== Compounds identified in foregut and midgut samples of farmed Kyphosus vaigiensis on seaweed diets ==

Kyphosus vaigiensis is a widespread herbivorous sea chub. These farmed fish were raised in Kona, Hawaii, on Sargassum (a brown seaweed), Gracilaria (a red seaweed) or a mix of the two, and the diet groups are pooled here. Compounds in the foregut and midgut samples were named by matching fragment spectra against reference libraries.

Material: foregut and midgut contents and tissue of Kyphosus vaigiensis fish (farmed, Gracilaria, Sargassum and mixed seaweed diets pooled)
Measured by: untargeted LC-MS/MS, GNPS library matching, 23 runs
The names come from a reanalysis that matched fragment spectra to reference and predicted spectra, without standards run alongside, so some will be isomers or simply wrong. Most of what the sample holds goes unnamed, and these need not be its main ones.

metabolite	runs_seen_in
Tryptophan	18/23
Tyrosine	17/23
N6-Succinyladenosine	14/23
Histidine	12/23
Asp-Phe	11/23
Phenylalanine	8/23
Lithocholic acid	7/23
Glu-Tyr	6/23
Glycerophosphocholine	6/23
Taurolithocholic acid	5/23
Arginine	4/23
Fucoxanthin	4/23
Guanine	4/23
Riboflavin	3/23
3,5-Diiodotyrosine	2/23
Deoxyguanosine	2/23
Loliolide	2/23
N-Acetyltryptophan	2/23
Tyrosyl-proline	2/23

Alongside amino acids and dipeptides, several matches point to a seaweed diet. Fucoxanthin is a carotenoid of brown algae, and loliolide is a breakdown product of such carotenoids. Lithocholic and taurolithocholic acids are secondary bile acids derived from bacterial modification of host bile acids.